## dacF (D-alanyl-D-alanine carboxypeptidase DacF) in Bacillus subtilis [P38422]

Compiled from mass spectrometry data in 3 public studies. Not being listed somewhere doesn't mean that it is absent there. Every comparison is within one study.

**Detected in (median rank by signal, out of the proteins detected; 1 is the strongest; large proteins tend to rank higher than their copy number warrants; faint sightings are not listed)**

- spores: rank 55 of 1300 (1 study)
- endospores: rank 23 of 140 (1 study)

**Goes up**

- 20 h vs 8 h of biofilm growth — pellicle biofilm of Bacillus subtilis NCIB 3610 — 4x (n=3)
- 32 h vs 8 h of biofilm growth — pellicle biofilm of Bacillus subtilis NCIB 3610 — 23x (n=3)